**Serum extracellular vesicle proteins at tuberculosis diagnosis compared with the same people before disease**

Participants who developed tuberculosis during follow-up of a South African risk cohort were sampled at enrolment and again at diagnosis. Serum vesicles were precipitated with a polymer reagent, digested in gel and measured by label-free data-independent acquisition. Comparing the two time points in the same people shows what changes as disease emerges.

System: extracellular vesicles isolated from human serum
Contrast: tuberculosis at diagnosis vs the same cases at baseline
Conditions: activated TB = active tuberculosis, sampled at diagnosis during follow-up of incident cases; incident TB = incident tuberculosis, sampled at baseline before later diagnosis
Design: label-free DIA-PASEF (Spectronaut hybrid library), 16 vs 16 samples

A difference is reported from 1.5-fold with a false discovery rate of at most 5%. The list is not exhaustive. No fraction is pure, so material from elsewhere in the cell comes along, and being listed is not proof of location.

Of 412 proteins tested, 9 were higher and 2 lower in “activated TB” than in “incident TB”.

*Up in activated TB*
Gene,Fold
CRP,10-fold
SAA1,5.9-fold
SAA2,3.5-fold
MYH9,2.2-fold
LRG1,2-fold
ORM1,1.8-fold
LBP,1.6-fold
SERPINA3,1.6-fold
MPO,1.5-fold

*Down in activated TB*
Gene,Fold
RBP4,1.8-fold
FN1,1.5-fold

C-reactive protein and serum amyloid A-1 and A-2 rise most strongly, accompanied by myeloperoxidase and myosin-9, which are abundant in neutrophils. Retinol-binding protein 4 and fibronectin decrease. As polymer precipitation co-isolates serum proteins, these changes largely track the systemic acute-phase response.